# Exosome complex exonuclease RRP6 (RRP6) in Saccharomyces cerevisiae

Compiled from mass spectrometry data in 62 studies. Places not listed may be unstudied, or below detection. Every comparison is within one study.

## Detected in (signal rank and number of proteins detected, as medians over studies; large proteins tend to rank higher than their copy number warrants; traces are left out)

  cultured cells | rank 1400 of 3500 (55 studies, middle half 1200 to 1800)
  colonies | rank 1600 of 2500 (1 study)

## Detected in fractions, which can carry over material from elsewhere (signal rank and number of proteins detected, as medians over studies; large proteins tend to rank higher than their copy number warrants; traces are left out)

  cultured cells, nucleus | rank 380 of 3400 (1 study)
  cultured cells, 78,000 g pellet | rank 360 of 2800 (1 study)
  cultured cells, chromatin | rank 540 of 4300 (2 studies, 410 to 660)
  cultured cells, crude membranes | rank 600 of 3500 (1 study)
  cultured cells, 24,000 g pellet | rank 830 of 3400 (1 study)
  cultured cells, insoluble fraction | rank 900 of 3200 (2 studies, 880 to 930)

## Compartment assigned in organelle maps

  nucleus | yeast cells

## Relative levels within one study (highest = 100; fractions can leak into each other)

  fractions of cultured cells: crude membranes 100, whole 84, carbonate-washed membranes 59, ER membranes, Rtn1 immunoisolation 36
  fractions of cultured cells: 78,000 g pellet 100, 24,000 g pellet 43, cytosol 32, 1,000 g pellet 27, down to 6,000 g pellet 20

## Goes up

  2 h recovery vs YPE growth, wild type, in Saccharomyces cerevisiae cells: 1.6x (n=3)

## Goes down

  tunicamycin (4 h) vs untreated, in wild-type Saccharomyces cerevisiae cells grown in SCD medium: 1.8x (n=4)
  46 °C for 10 min vs 25 °C, in soluble fraction of Saccharomyces cerevisiae cultures: 14x (n=3)
  heat stress 37 °C for 30 min vs 25 °C, both with bortezomib, in Saccharomyces cerevisiae cells in culture, treated with bortezomib: 1.8x (n=3)
  Zeocin vs untreated, in wild-type cells, in chromatin fraction of alpha-factor G1-arrested Saccharomyces cerevisiae cells: 1.5x (n=3)
  42 °C for 60 min vs 25 °C, Hsf1-depleted Msn2/4-deleted cells, in Saccharomyces cerevisiae cells: 4.5x (n=3)
  Hsf1 depletion with Msn2/Msn4 deletion vs wild type, at 42 °C for 60 min, in Saccharomyces cerevisiae cells: 3.3x (n=3)
  rrp6 deletion vs wild type, both naive, in Saccharomyces cerevisiae BY4741 rrp6 deletion cells vs Saccharomyces cerevisiae BY4741 wild-type cells: 11x (n=4)
  2 ug/ml tunicamycin (3 h) vs untreated, in whole-cell homogenate of Saccharomyces cerevisiae (strain SSY122) cells grown in SCD medium: 1.8x (n=3)

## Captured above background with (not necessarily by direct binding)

  telomeric DNA bait vs control DNA bait pull-down, in pull-downs with DNA baits from soluble protein extracts of wild-type Saccharomyces cerevisiae cells: 8.4x (n=4)

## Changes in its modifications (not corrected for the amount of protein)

  T520 phosphorylation (Q12149): rapamycin for 1 h vs untreated, in npr1 deletion cells, in Saccharomyces cerevisiae cells grown in synthetic dextrose complete medium: 1.6x higher (n=3)